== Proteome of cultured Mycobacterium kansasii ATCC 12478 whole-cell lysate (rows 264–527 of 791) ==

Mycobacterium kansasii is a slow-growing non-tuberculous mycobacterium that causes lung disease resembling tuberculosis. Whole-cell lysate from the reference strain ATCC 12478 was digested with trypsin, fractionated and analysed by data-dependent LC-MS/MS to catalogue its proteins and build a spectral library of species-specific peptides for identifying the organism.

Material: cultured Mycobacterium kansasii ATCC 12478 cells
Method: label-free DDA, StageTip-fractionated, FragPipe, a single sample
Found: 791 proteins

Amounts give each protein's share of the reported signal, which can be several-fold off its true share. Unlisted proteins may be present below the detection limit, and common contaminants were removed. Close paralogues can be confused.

Rank,Id,Name,Abundance (%)
264,WP_023365691,acyl-ACP desaturase,0.032
265,WP_036393190,ATP phosphoribosyltransferase,0.032
266,WP_003898538,50S ribosomal protein L33,0.032
267,WP_023371948,slipin family protein,0.032
268,WP_023367977,sulfurtransferase,0.031
269,WP_023366249,peptide chain release factor 1,0.031
270,WP_036394807,two-component sensory transduction protein RegX,0.031
271,WP_036394102,WXG100 family type VII secretion target,0.031
272,WP_099184121,Pup--protein ligase,0.03
273,WP_080674289,translation initiation factor IF-3,0.03
274,WP_023368860,long-chain-fatty-acid--AMP ligase FadD32,0.029
275,WP_023371577,preprotein translocase subunit SecA,0.029
276,WP_023364858,3-deoxy-7-phosphoheptulonate synthase class II,0.029
277,WP_023372366,flavodoxin-dependent (E)-4-hydroxy-3-methylbut-2-enyl-diphosphate synthase,0.029
278,WP_023366673,3-hydroxyacyl-CoA dehydrogenase,0.029
279,WP_023373321,Fe-S cluster assembly ATPase SufC,0.029
280,WP_023372194,RNA degradosome polyphosphate kinase,0.029
281,WP_023373603,quinolinate synthase NadA,0.028
282,WP_023370089,SDR family oxidoreductase,0.028
283,WP_023367058,type I polyketide synthase,0.028
284,WP_023365990,DUF853 family protein,0.028
285,WP_023365892,ATP-dependent CLP protease proteolytic subunit ClpP1,0.028
286,WP_023370922,50S ribosomal protein L4,0.028
287,WP_036392726,5-methyltetrahydropteroyltriglutamate--homocysteine S-methyltransferase,0.028
288,WP_023371064,30S ribosomal protein S13,0.027
289,WP_023367425,two-component system response regulator PrrA,0.026
290,WP_036394416,SRPBCC family protein,0.026
291,WP_023369440,MaoC family dehydratase,0.026
292,WP_225722916,diaminopimelate decarboxylase,0.026
293,WP_023368520,type III pantothenate kinase,0.025
294,WP_023366949,cystathionine beta-synthase,0.025
295,WP_023366917,serine hydroxymethyltransferase,0.025
296,WP_099185034,class I SAM-dependent methyltransferase,0.025
297,WP_023365079,3-oxoacyl-ACP synthase KasB,0.025
298,WP_023366436,malate dehydrogenase,0.025
299,WP_023372954,histidine--tRNA ligase,0.024
300,WP_023368405,lipid-transfer protein,0.024
301,WP_036393176,M20/M25/M40 family metallo-hydrolase,0.024
302,WP_023372936,4-aminobutyrate--2-oxoglutarate transaminase,0.024
303,WP_080674145,DUF349 domain-containing protein,0.024
304,WP_015354856,two-component system response regulator MtrA,0.024
305,WP_023364430,cyclopropane mycolic acid synthase family methyltransferase,0.024
306,WP_023372419,transcription termination factor NusA,0.023
307,WP_023372635,TrkA family potassium uptake protein,0.023
308,WP_023371098,50S ribosomal protein L13,0.023
309,WP_023369498,DNA starvation/stationary phase protection protein Dps,0.023
310,WP_023368707,aspartate-semialdehyde dehydrogenase,0.022
311,WP_023367211,molybdopterin molybdotransferase MoeA,0.022
312,WP_099184991,bifunctional uroporphyrinogen-III C-methyltransferase/uroporphyrinogen-III synthase,0.022
313,WP_023372212,pyruvate carboxylase,0.022
314,WP_023373699,excinuclease ABC subunit B,0.022
315,WP_036391910,6-phosphofructokinase,0.022
316,WP_099184760,aldo/keto reductase,0.021
317,WP_023368858,acyl-CoA carboxylase subunit beta,0.021
318,WP_036391277,fumarylacetoacetate hydrolase family protein,0.021
319,WP_023373036,alanine--tRNA ligase,0.021
320,WP_023365890,ATP-dependent CLP protease proteolytic subunit ClpP2,0.021
321,WP_023365462,molecular chaperone HtpG,0.021
322,WP_023365879,2-oxoacid:ferredoxin oxidoreductase subunit beta,0.02
323,WP_023371953,GAF domain-containing sensor histidine kinase,0.02
324,WP_023369768,NADP-dependent succinic semialdehyde dehydrogenase,0.02
325,WP_042314052,biotin synthase BioB,0.02
326,WP_023366315,GMC family oxidoreductase N-terminal domain-containing protein,0.02
327,WP_103797738,30S ribosomal protein S17,0.02
328,WP_023368448,SDR family oxidoreductase,0.02
329,WP_036395042,acyl-CoA dehydrogenase family protein,0.02
330,WP_023365548,TldD/PmbA family protein,0.02
331,WP_023366046,FCD domain-containing protein,0.019
332,WP_023366428,SDR family NAD(P)-dependent oxidoreductase,0.019
333,WP_023370538,"glutamate-1-semialdehyde 2,1-aminomutase",0.019
334,WP_023369739,hypothetical protein,0.019
335,WP_023364040,accessory Sec system translocase SecA2,0.018
336,WP_023372022,"phosphoglucomutase (alpha-D-glucose-1,6-bisphosphate-dependent)",0.018
337,WP_036393810,fatty acyl-AMP ligase,0.018
338,WP_023372236,"GDP-mannose 4,6-dehydratase",0.018
339,WP_023366235,F0F1 ATP synthase subunit B/delta,0.018
340,WP_023371565,MtrAB system histidine kinase MtrB,0.018
341,WP_023371688,NAD(P)-dependent oxidoreductase,0.017
342,WP_023373755,acetylglutamate kinase,0.017
343,WP_023365077,3-oxoacyl-ACP synthase KasA,0.017
344,WP_023369067,protein phosphatase 2C domain-containing protein,0.017
345,WP_023373064,elongation factor P,0.017
346,WP_023366440,sn-glycerol-3-phosphate ABC transporter ATP-binding protein UgpC,0.017
347,WP_023371465,sulfurtransferase,0.017
348,WP_080674196,glycogen debranching protein,0.017
349,WP_023369530,Re/Si-specific NAD(P)(+) transhydrogenase subunit alpha,0.017
350,WP_023368292,trehalose-6-phosphate synthase,0.017
351,WP_023372682,chlorite dismutase family protein,0.017
352,WP_023367443,citrate synthase 2,0.017
353,WP_023373751,N-acetyl-gamma-glutamyl-phosphate reductase,0.017
354,WP_036392914,oligoribonuclease,0.017
355,WP_023372087,acyl-CoA dehydrogenase,0.017
356,WP_023370804,(3R)-hydroxyacyl-ACP dehydratase subunit HadB,0.016
357,WP_023373678,ANTAR domain-containing response regulator,0.016
358,WP_023365855,50S ribosomal protein L21,0.016
359,WP_023365739,glycoside hydrolase family 15 protein,0.016
360,WP_003879483,50S ribosomal protein L36,0.016
361,WP_023372548,recombinase RecA,0.016
362,WP_023372445,lipid-transfer protein,0.016
363,WP_023368522,pantoate--beta-alanine ligase,0.015
364,WP_023372302,signal recognition particle protein,0.015
365,WP_023371950,cbb3-type cytochrome c oxidase subunit I,0.015
366,WP_023368885,serine--tRNA ligase,0.015
367,WP_023366207,acetyl-CoA C-acetyltransferase,0.015
368,WP_023367260,ATP-binding protein,0.015
369,WP_023367262,bifunctional phosphoribosylaminoimidazolecarboxamide formyltransferase/IMP cyclohydrolase,0.015
370,WP_023368688,MoxR family ATPase,0.015
371,WP_036394785,MMPL family transporter,0.015
372,WP_023371523,NDP-sugar synthase,0.015
373,WP_036395506,M18 family aminopeptidase,0.015
374,WP_023364713,DUF3090 domain-containing protein,0.015
375,WP_023372637,TrkA family potassium uptake protein,0.015
376,WP_023370353,aldehyde dehydrogenase family protein,0.014
377,WP_023367237,acyl-CoA carboxylase subunit beta,0.014
378,WP_023366408,DEAD/DEAH box helicase,0.014
379,WP_036391809,cell division ATP-binding protein FtsE,0.014
380,WP_012393608,DUF2469 domain-containing protein,0.014
381,WP_023366574,L-glutamate gamma-semialdehyde dehydrogenase,0.014
382,WP_023365861,nucleoside-diphosphate kinase,0.014
383,WP_023373680,lipid-transfer protein,0.014
384,WP_023368868,UDP-galactopyranose mutase,0.014
385,WP_023365657,molecular chaperone DnaJ,0.014
386,WP_080674068,STAS domain-containing protein,0.014
387,WP_023364685,proteasome subunit alpha,0.014
388,WP_023371117,glutamine--fructose-6-phosphate transaminase (isomerizing),0.014
389,WP_230589262,valine--tRNA ligase,0.014
390,WP_036392520,arginine--tRNA ligase,0.014
391,WP_023372309,30S ribosomal protein S16,0.014
392,WP_023372429,enoyl-CoA hydratase,0.014
393,WP_023364962,lipoyl synthase,0.014
394,WP_036445623,glutathione S-transferase C-terminal domain-containing protein,0.014
395,WP_023372282,chromosome segregation protein SMC,0.013
396,WP_023373174,"6,7-dimethyl-8-ribityllumazine synthase",0.013
397,WP_023367957,phosphate signaling complex protein PhoU,0.013
398,WP_023368988,thioredoxin-disulfide reductase,0.013
399,WP_036392465,bifunctional FO biosynthesis protein CofGH,0.013
400,WP_036445193,phosphoribosylaminoimidazolesuccinocarboxamide synthase,0.013
401,WP_023363997,type VII secretion integral membrane protein EccD,0.013
402,WP_023369420,elongation factor,0.013
403,WP_023363977,type VII secretion system ESX-5 FtsK/SpoIIIE family ATPase EccC5,0.013
404,WP_023366223,"cob(I)yrinic acid a,c-diamide adenosyltransferase",0.013
405,WP_036394963,leucine--tRNA ligase,0.013
406,WP_023365928,NAD-glutamate dehydrogenase,0.013
407,WP_023371904,NADH-quinone oxidoreductase subunit NuoF,0.013
408,WP_023369577,fatty-acid--CoA ligase FadD5,0.013
409,WP_023368479,acyl-CoA dehydrogenase,0.013
410,WP_023365112,S-(hydroxymethyl)mycothiol dehydrogenase,0.013
411,WP_036394736,orotate phosphoribosyltransferase,0.013
412,WP_023371184,GMC family oxidoreductase,0.013
413,WP_023367310,LLM class flavin-dependent oxidoreductase,0.012
414,WP_023368982,hypothetical protein,0.012
415,WP_023368825,crotonase/enoyl-CoA hydratase family protein,0.012
416,WP_023364003,type VII secretion system ESX-5 AAA family ATPase EccA5,0.012
417,WP_023368496,DNA integrity scanning diadenylate cyclase DisA,0.012
418,WP_023364446,ATP-dependent RNA helicase HrpA,0.012
419,WP_036391924,pantetheine-phosphate adenylyltransferase,0.012
420,WP_036445773,NAD(P)H-quinone oxidoreductase,0.012
421,WP_023364910,asparagine synthase (glutamine-hydrolyzing),0.012
422,WP_023373644,indole-3-glycerol phosphate synthase TrpC,0.012
423,WP_099184910,phosphoketolase family protein,0.012
424,WP_023372930,carboxylic acid reductase,0.012
425,WP_023365852,,0.012
426,WP_023370868,crotonase/enoyl-CoA hydratase family protein,0.012
427,WP_023365625,transcriptional repressor,0.012
428,WP_023370862,acyl-CoA dehydrogenase family protein,0.012
429,WP_023368717,recombination mediator RecR,0.012
430,WP_023367213,UTP--glucose-1-phosphate uridylyltransferase,0.012
431,WP_023366202,"alpha-1,4-glucan--maltose-1-phosphate maltosyltransferase",0.012
432,WP_036395961,DUF4333 domain-containing protein,0.012
433,WP_023366859,decarboxylating 6-phosphogluconate dehydrogenase,0.012
434,WP_023370087,hypothetical protein,0.011
435,WP_003892827,30S ribosomal protein S19,0.011
436,WP_023368723,DNA polymerase III subunits gamma/tau,0.011
437,WP_023368903,ribonuclease E activity regulator RraA,0.011
438,WP_023368867,glycosyltransferase,0.011
439,WP_023371773,UPF0182 family protein,0.011
440,WP_023367416,enoyl-CoA hydratase,0.011
441,WP_023369569,alcohol dehydrogenase catalytic domain-containing protein,0.011
442,WP_023369503,pirin family protein,0.011
443,WP_023370830,AarF/ABC1/UbiB kinase family protein,0.011
444,WP_023366448,membrane protein,0.011
445,WP_023369731,crotonase/enoyl-CoA hydratase family protein,0.011
446,WP_023370201,phosphate acetyltransferase,0.011
447,WP_023371718,DEAD/DEAH box helicase,0.011
448,WP_023373051,chorismate synthase,0.011
449,WP_023371873,hypothetical protein,0.011
450,WP_023364688,pup deamidase/depupylase,0.01
451,WP_023365960,acyl-CoA dehydrogenase family protein,0.01
452,WP_023373113,dihydroorotase,0.01
453,WP_023369004,ParB/RepB/Spo0J family partition protein,0.01
454,WP_023371123,glutamate decarboxylase,0.01
455,WP_023373342,enoyl-CoA hydratase,0.01
456,WP_023363964,hypothetical protein,0.01
457,WP_023371942,acyl-CoA/acyl-ACP dehydrogenase,0.01
458,WP_023371072,50S ribosomal protein L17,0.01
459,WP_099185017,aminotransferase class I/II-fold pyridoxal phosphate-dependent enzyme,0.0097
460,WP_036392832,FAD-binding protein,0.0097
461,WP_023371712,AAA family ATPase,0.0096
462,WP_036394434,STAS domain-containing protein,0.0096
463,WP_080674083,serine/threonine protein kinase,0.0095
464,WP_023373111,aspartate carbamoyltransferase catalytic subunit,0.0095
465,WP_023365964,acetyl-CoA carboxylase subunit beta,0.0095
466,WP_099184980,DUF1446 domain-containing protein,0.0095
467,WP_023368430,enoyl-CoA hydratase family protein,0.0094
468,WP_023373640,anthranilate synthase component I,0.0094
469,WP_023364671,YafY family transcriptional regulator,0.0092
470,WP_023371906,NADH dehydrogenase (quinone) subunit D,0.0092
471,WP_023365757,circularly permuted type 2 ATP-grasp protein,0.0091
472,WP_023371907,NADH-quinone oxidoreductase subunit C,0.009
473,WP_225722856,glutamate-5-semialdehyde dehydrogenase,0.009
474,WP_103797799,cyclopropane mycolic acid synthase family methyltransferase,0.0089
475,WP_023369186,acyl-CoA dehydrogenase family protein,0.0088
476,WP_023371270,ATP-binding cassette domain-containing protein,0.0088
477,WP_023366606,N-acetyl-1-D-myo-inositol-2-amino-2-deoxy-alpha-D-glucopyranoside deacetylase,0.0087
478,WP_023368019,amidophosphoribosyltransferase,0.0087
479,WP_023367235,acyl-CoA dehydrogenase family protein,0.0087
480,WP_023369130,LLM class F420-dependent oxidoreductase,0.0086
481,WP_023368944,MinD/ParA family protein,0.0085
482,WP_023368519,lysine--tRNA ligase,0.0085
483,WP_036393534,TatD family hydrolase,0.0084
484,WP_023373577,glycogen debranching protein,0.0084
485,WP_023372686,peptide-methionine (R)-S-oxide reductase MsrB,0.0083
486,WP_023364597,RNA polymerase-binding protein RbpA,0.0082
487,WP_036394200,alkyl hydroperoxide reductase,0.0082
488,WP_099185004,hypothetical protein,0.0082
489,WP_023369002,hypothetical protein,0.0082
490,WP_023365795,MoxR family ATPase,0.0081
491,WP_023371954,nitroreductase family protein,0.0081
492,WP_023367410,cation-translocating P-type ATPase,0.0081
493,WP_036393297,nitrite/sulfite reductase,0.008
494,WP_023371732,adenylyltransferase/sulfurtransferase MoeZ,0.008
495,WP_023373363,VWA domain-containing protein,0.008
496,WP_023372111,phosphoserine phosphatase SerB,0.0079
497,WP_023366259,homoserine dehydrogenase,0.0079
498,WP_036392815,O-methyltransferase,0.0078
499,WP_023366221,UDP-N-acetylglucosamine 1-carboxyvinyltransferase,0.0078
500,WP_023369511,aldehyde dehydrogenase family protein,0.0078
501,WP_023366877,redox-regulated ATPase YchF,0.0077
502,WP_023373765,argininosuccinate lyase,0.0077
503,WP_023370335,RND family transporter,0.0077
504,WP_036392917,mycolate reductase,0.0076
505,WP_023363995,ESX secretion-associated protein EspG,0.0076
506,WP_023371545,"mannose-6-phosphate isomerase, class I",0.0076
507,WP_023367084,transcription-repair coupling factor,0.0076
508,WP_023372599,sigma-70 family RNA polymerase sigma factor SigB,0.0075
509,WP_099184190,translation elongation factor 4,0.0075
510,WP_023368983,murein biosynthesis integral membrane protein MurJ,0.0075
511,WP_023371178,GuaB3 family IMP dehydrogenase-related protein,0.0075
512,WP_023371436,ATP-dependent helicase,0.0074
513,WP_023366885,exodeoxyribonuclease VII large subunit,0.0074
514,WP_225722962,DNA translocase FtsK,0.0074
515,WP_023372203,50S ribosomal protein L28,0.0073
516,WP_023365894,trigger factor,0.0073
517,WP_023369162,replicative DNA helicase,0.0072
518,WP_099185037,acyl-CoA dehydrogenase,0.0072
519,WP_023365938,HAD-IB family hydrolase,0.0071
520,WP_023370439,sugar phosphate isomerase/epimerase,0.0071
521,WP_023372492,SDR family oxidoreductase,0.0071
522,WP_160937500,cholesterol catabolism transcriptional regulator KstR,0.0071
523,WP_023364890,heme-copper oxidase subunit III,0.0071
524,WP_023366881,4-hydroxy-3-methylbut-2-enyl diphosphate reductase,0.007
525,WP_023365480,DUF4349 domain-containing protein,0.007
526,WP_023366333,DUF3558 domain-containing protein,0.007
527,WP_023373623,bifunctional 1-(5-phosphoribosyl)-5-((5-phosphoribosylamino)methylideneamino)imidazole-4-carboxamide isomerase/phosphoribosylanthranilate isomerase PriA,0.007